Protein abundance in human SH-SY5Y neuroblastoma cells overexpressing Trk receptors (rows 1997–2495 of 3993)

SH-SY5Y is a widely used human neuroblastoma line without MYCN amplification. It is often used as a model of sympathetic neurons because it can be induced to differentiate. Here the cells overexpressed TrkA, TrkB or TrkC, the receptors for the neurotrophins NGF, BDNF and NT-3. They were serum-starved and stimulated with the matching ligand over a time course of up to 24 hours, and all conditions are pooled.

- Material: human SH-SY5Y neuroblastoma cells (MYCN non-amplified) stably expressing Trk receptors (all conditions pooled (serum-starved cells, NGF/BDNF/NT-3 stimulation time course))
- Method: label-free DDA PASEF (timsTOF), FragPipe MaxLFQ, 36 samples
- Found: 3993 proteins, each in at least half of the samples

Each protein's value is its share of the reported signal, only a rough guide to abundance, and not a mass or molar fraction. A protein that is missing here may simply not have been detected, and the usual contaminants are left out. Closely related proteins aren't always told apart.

TSR1: 100 ppm; USP39: 100 ppm; MRPL20: 100 ppm; CHD1: 100 ppm; RING1: 100 ppm; CPOX: 100 ppm; EXOSC3: 100 ppm; RAB18: 100 ppm; GCH1: 100 ppm; PEX11B: 100 ppm; WDR48: 100 ppm; EFL1: 100 ppm; NHP2: 100 ppm; TRIM25: 100 ppm; SUGP2: 100 ppm; TDP2: 100 ppm; ACAD9: 100 ppm; CHCHD2: 100 ppm; POLR2J: 100 ppm; SCAF1: 100 ppm; BCKDHB: 100 ppm; MBD3: 100 ppm; MRPL27: 100 ppm; SAR1B: 100 ppm; LDB1: 100 ppm.
IRF2BP2: 100 ppm; DPP9: 100 ppm; PSME3IP1: 100 ppm; CUX1: 100 ppm; SLC1A5: 100 ppm; NECTIN1: 100 ppm; ABI1: 100 ppm; SLC35E1: 100 ppm; LGALS3BP: 100 ppm; ENDOG: 100 ppm; NOL9: 100 ppm; DNAJC11: 100 ppm; UBA52: 100 ppm; MT-ND5: 100 ppm; SMARCD2: 100 ppm; SNX12: 100 ppm; FOXK1: 100 ppm; HIRIP3: 100 ppm; EXOC1: 100 ppm; SLC4A7: 100 ppm; LPCAT2: 100 ppm; PPAN: 100 ppm; CEP41: 100 ppm; LAMTOR1: 100 ppm; ZMPSTE24: 100 ppm.
TCEAL5: 100 ppm; MEAK7: 100 ppm; CARS1: 100 ppm; SYNJ2BP: 100 ppm; UBA5: 100 ppm; GSTM2: 100 ppm; CPT2: 100 ppm; SNX2: 100 ppm; REEP5: 100 ppm; PPP1R9A: 100 ppm; PHIP: 100 ppm; PLXNB2: 100 ppm; PRXL2A: 100 ppm; WDR33: 100 ppm; ORC2: 100 ppm; TRIP12: 100 ppm; FAHD1: 100 ppm; SLC7A5: 100 ppm; MRC2: 100 ppm; FARP1: 100 ppm; OXA1L: 100 ppm; FRG1: 100 ppm; CPD: 100 ppm; MRPL19: 100 ppm; PBXIP1: 100 ppm.
PTPN11: 100 ppm; ACTBL2: 100 ppm; EXOC4: 100 ppm; MDC1: 100 ppm; CRTAP: 100 ppm; QKI: 100 ppm; ZNF546: 99 ppm; EXOSC9: 99 ppm; TSNAX: 99 ppm; PRRC2A: 99 ppm; POLR2I: 99 ppm; VAV2: 99 ppm; RBM42: 99 ppm; CDKN2AIP: 99 ppm; LLGL1: 99 ppm; ABCB1: 99 ppm; SEC16A: 99 ppm; ATP1B3: 99 ppm; H2AX: 99 ppm; KRAS: 99 ppm; BRD8: 99 ppm; BAZ1A: 99 ppm; MAVS: 99 ppm; SEC24C: 98 ppm; DDX52: 98 ppm.
YY1: 98 ppm; FXR2: 98 ppm; ATL3: 98 ppm; GSN: 98 ppm; DNMT1: 98 ppm; CSRP1: 98 ppm; RHOT2: 98 ppm; PGLS: 98 ppm; MRPS16: 98 ppm; RRP1: 98 ppm; NUDCD1: 98 ppm; STRBP: 98 ppm; SPAG7: 98 ppm; TM9SF4: 98 ppm; PTCD1: 98 ppm; RPRD1A: 98 ppm; ATRX: 98 ppm; PBDC1: 98 ppm; BACC1: 97 ppm; MACROD1: 97 ppm; PIP4K2B: 97 ppm; CPSF1: 97 ppm; LMCD1: 97 ppm; MACF1: 97 ppm; PACSIN2: 97 ppm.
MRPL32: 97 ppm; CAMSAP1: 97 ppm; HTATSF1: 97 ppm; STMN2: 97 ppm; FAM162A: 97 ppm; TXNL4A: 97 ppm; FKBP8: 97 ppm; WASL: 97 ppm; ZCCHC3: 97 ppm; TRMT61A: 97 ppm; MTHFD1L: 97 ppm; DCUN1D1: 97 ppm; NUF2: 97 ppm; PPP1R9B: 96 ppm; SLC30A9: 96 ppm; JUP: 96 ppm; NAXE: 96 ppm; CMAS: 96 ppm; YTHDF1: 96 ppm; DST: 96 ppm; CHD2: 96 ppm; CHLSN: 96 ppm; MRPL47: 96 ppm; HARS2: 96 ppm; MTA1: 96 ppm.
EXOSC4: 96 ppm; NCBP2: 96 ppm; SPTLC1: 96 ppm; NXF1: 96 ppm; WTAP: 96 ppm; DPM3: 96 ppm; PEX19: 95 ppm; NCKAP1: 95 ppm; DDX56: 95 ppm; NUP160: 95 ppm; RABGAP1L: 95 ppm; DHX36: 95 ppm; SGPL1: 95 ppm; NDUFA12: 95 ppm; VWA8: 95 ppm; MT2A: 95 ppm; ZKSCAN1: 95 ppm; ARFGAP2: 95 ppm; OPA1: 95 ppm; KIAA1143: 95 ppm; ZC3H13: 95 ppm; SDE2: 95 ppm; MRPL38: 95 ppm; MSH6: 95 ppm; PDLIM7: 95 ppm.
TOMM34: 95 ppm; PPP1R12A: 95 ppm; M6PR: 95 ppm; GSK3A: 94 ppm; SORCS1: 94 ppm; PCOLCE: 94 ppm; SCRIB: 94 ppm; URI1: 94 ppm; GLMN: 94 ppm; USP10: 94 ppm; HMGN4: 94 ppm; GAPVD1: 94 ppm; AAMP: 94 ppm; VPS29: 94 ppm; SEPTIN5: 94 ppm; CLPTM1: 94 ppm; TTLL12: 93 ppm; HDGFL3: 93 ppm; ERCC3: 93 ppm; GPRIN1: 93 ppm; EIF3F: 93 ppm; SRC: 93 ppm; ACOT9: 93 ppm; FOXK2: 93 ppm; FHOD1: 93 ppm.
KLC2: 93 ppm; THYN1: 93 ppm; CBLL1: 93 ppm; PREPL: 93 ppm; SNCA: 93 ppm; RRBP1: 93 ppm; RHEB: 93 ppm; UTP25: 93 ppm; RASA1: 93 ppm; FANCD2: 93 ppm; CLPX: 93 ppm; EMG1: 93 ppm; UBE3C: 92 ppm; CDC23: 92 ppm; CCDC137: 92 ppm; RAB13: 92 ppm; ROCK1: 92 ppm; ITPR1: 92 ppm; PML: 92 ppm; MRPL14: 92 ppm; GOLIM4: 92 ppm; SDAD1: 92 ppm; POLR1C: 92 ppm; DPF2: 92 ppm; PHAX: 92 ppm.
PPP4R2: 92 ppm; AATF: 92 ppm; NDUFC2: 92 ppm; PLS3: 92 ppm; RIC8A: 92 ppm; ARL3: 92 ppm; VASP: 92 ppm; WDHD1: 92 ppm; RDH11: 92 ppm; STAG1: 92 ppm; PPM1E: 92 ppm; HEXIM1: 92 ppm; ARPC5L: 92 ppm; EBP: 92 ppm; GAB2: 92 ppm; IPO4: 92 ppm; IKBIP: 92 ppm; SUCLG2: 92 ppm; EIF2B2: 91 ppm; SQSTM1: 91 ppm; WDR91: 91 ppm; POP4: 91 ppm; GTF2E1: 91 ppm; FLNC: 91 ppm; UQCC1: 91 ppm.
NOP53: 91 ppm; ZW10: 91 ppm; OSBP: 91 ppm; BZW2: 91 ppm; PHF14: 91 ppm; MTOR: 91 ppm; S100A6: 91 ppm; CRLF3: 91 ppm; CACNA2D2: 91 ppm; DHX37: 91 ppm; TBC1D5: 91 ppm; CMBL: 91 ppm; SPIN1: 91 ppm; THOC5: 91 ppm; UBE4A: 90 ppm; EFHD2: 90 ppm; THOC3: 90 ppm; RRP9: 90 ppm; BRD3: 90 ppm; NIBAN2: 90 ppm; ZBTB8OS: 90 ppm; PDE4B: 90 ppm; CARM1: 90 ppm; THUMPD3: 90 ppm; PROX1: 90 ppm.
SRM: 90 ppm; NUP35: 90 ppm; OGFR: 90 ppm; NAT14: 90 ppm; ELAC2: 90 ppm; HIP1R: 90 ppm; GIT1: 90 ppm; STX5: 90 ppm; ALDH3A2: 90 ppm; NELFCD: 90 ppm; CLUH: 90 ppm; PPP1R10: 90 ppm; SCAMP4: 90 ppm; TBCE: 90 ppm; DHRS7: 90 ppm; COMMD3: 90 ppm; ZPR1: 90 ppm; FKBP15: 90 ppm; UCHL5: 89 ppm; CHMP7: 89 ppm; GIGYF2: 89 ppm; TSC22D1: 89 ppm; C11orf96: 89 ppm; DIMT1: 89 ppm; ZGPAT: 89 ppm.
BMS1: 89 ppm; EGFR: 89 ppm; RAB3GAP2: 89 ppm; TFG: 89 ppm; IGFBPL1: 89 ppm; PDE3A: 89 ppm; SUZ12: 89 ppm; CHID1: 89 ppm; OGDH: 89 ppm; FASTKD2: 89 ppm; NOP10: 89 ppm; LAMTOR3: 89 ppm; GNL2: 89 ppm; GMPR2: 89 ppm; CCND1: 89 ppm; CADM1: 88 ppm; POP1: 88 ppm; HAND2: 88 ppm; STAM: 88 ppm; GTF3C2: 88 ppm; DNAJC10: 88 ppm; PNP: 88 ppm; NDUFA6: 88 ppm; UTP14A: 88 ppm; IGFBP2: 88 ppm.
ISY1: 88 ppm; TXNRD2: 88 ppm; PALS2: 88 ppm; ARMC1: 88 ppm; SLC7A1: 88 ppm; ATF7IP2: 88 ppm; ARHGAP17: 88 ppm; PUS7: 88 ppm; DLG1: 88 ppm; TGIF2LX: 88 ppm; ATP13A1: 88 ppm; ATXN2: 88 ppm; RPRD2: 87 ppm; MYO6: 87 ppm; CPSF4: 87 ppm; TRMT6: 87 ppm; MAP1A: 87 ppm; UBL7: 87 ppm; TRNT1: 87 ppm; PRCC: 87 ppm; TFCP2: 87 ppm; DNAJC3: 87 ppm; UBL5: 87 ppm; MRPS5: 87 ppm; MRPS26: 87 ppm.
RAVER1: 87 ppm; TXLNG: 87 ppm; PRPS2: 87 ppm; FAF1: 87 ppm; PHF3: 87 ppm; MYO1C: 87 ppm; BAIAP2: 87 ppm; DCPS: 87 ppm; EXOSC1: 86 ppm; CLCC1: 86 ppm; TXNDC9: 86 ppm; AMPD2: 86 ppm; FIP1L1: 86 ppm; FAM98A: 86 ppm; RP2: 86 ppm; MLH1: 86 ppm; CHCHD5: 86 ppm; STBD1: 86 ppm; NDUFB7: 86 ppm; LBR: 86 ppm; MPHOSPH6: 86 ppm; MTDH: 86 ppm; DDX19B: 86 ppm; ATP6V0D1: 86 ppm; SUCLA2: 86 ppm.
TADA1: 86 ppm; RER1: 86 ppm; VAMP7: 86 ppm; NUP210: 86 ppm; MRPL42: 86 ppm; SH3PXD2B: 86 ppm; TCAF1: 86 ppm; ZNF512: 86 ppm; PRPF38A: 86 ppm; MAPRE2: 85 ppm; ARAP1: 85 ppm; ATL1: 85 ppm; PSMD5: 85 ppm; EXOC2: 85 ppm; GNA11: 85 ppm; SMNDC1: 85 ppm; CORO1A: 85 ppm; AK3: 85 ppm; MYCBP: 85 ppm; TIMMDC1: 85 ppm; COX20: 85 ppm; MRPL48: 85 ppm; MMTAG2: 85 ppm; MAPK1: 85 ppm; METTL1: 85 ppm.
TOR1A: 85 ppm; FLAD1: 85 ppm; PDLIM3: 84 ppm; HBS1L: 84 ppm; ANKRD44: 84 ppm; MTHFD2: 84 ppm; ANAPC7: 84 ppm; TRAPPC3: 84 ppm; ATP6V1D: 84 ppm; PDHX: 84 ppm; MIX23: 84 ppm; POGLUT2: 84 ppm; UBLCP1: 84 ppm; CEND1: 84 ppm; ATP6V0A1: 84 ppm; PSMD10: 84 ppm; SLK: 84 ppm; RALB: 84 ppm; SAP30BP: 84 ppm; TFIP11: 84 ppm; VPS36: 84 ppm; BYSL: 84 ppm; ZC3H4: 84 ppm; TFB2M: 84 ppm; HMG20A: 84 ppm.
RIF1: 84 ppm; MAN2B1: 83 ppm; AURKB: 83 ppm; STK26: 83 ppm; CDK9: 83 ppm; ATP5MJ: 83 ppm; DPM1: 83 ppm; MRPS24: 83 ppm; RBM5: 83 ppm; DUS3L: 83 ppm; RNF214: 83 ppm; VPS45: 83 ppm; ARL1: 83 ppm; ECE1: 83 ppm; DACH1: 83 ppm; SNX9: 83 ppm; THEM6: 83 ppm; GABPA: 83 ppm; RABEP2: 83 ppm; XPOT: 83 ppm; TRMT1L: 83 ppm; MRPS30: 83 ppm; CHCHD1: 83 ppm; PDCD10: 83 ppm; ANKFY1: 83 ppm.
PITPNA: 83 ppm; RABL6: 83 ppm; CTSC: 83 ppm; HCCS: 83 ppm; FKBP14: 83 ppm; CNRIP1: 83 ppm; TRIM24: 83 ppm; USP22: 82 ppm; SRPK1: 82 ppm; PSME4: 82 ppm; CD9: 82 ppm; NUDT3: 82 ppm; USP48: 82 ppm; AGFG1: 82 ppm; ARHGEF2: 82 ppm; CTCF: 82 ppm; GRHPR: 82 ppm; KIFBP: 82 ppm; CLPB: 82 ppm; USP11: 82 ppm; PCF11: 82 ppm; MTMR1: 82 ppm; AKAP17A: 82 ppm; NT5C: 82 ppm; CHD3: 82 ppm.
FTO: 82 ppm; ADPRS: 81 ppm; ARID1B: 81 ppm; ZNF638: 81 ppm; PPP3CA: 81 ppm; GRIPAP1: 81 ppm; GALNT1: 81 ppm; COLGALT1: 81 ppm; LYAR: 81 ppm; MAK16: 81 ppm; PCYT2: 81 ppm; DDX20: 81 ppm; GID8: 81 ppm; HRAS: 81 ppm; AKAP12: 81 ppm; ACACA: 81 ppm; SHTN1: 81 ppm; MBOAT7: 81 ppm; MTMR6: 81 ppm; MTA3: 81 ppm; ATP6V1C1: 81 ppm; KIFC1: 81 ppm; TIGAR: 81 ppm; PTGES2: 80 ppm.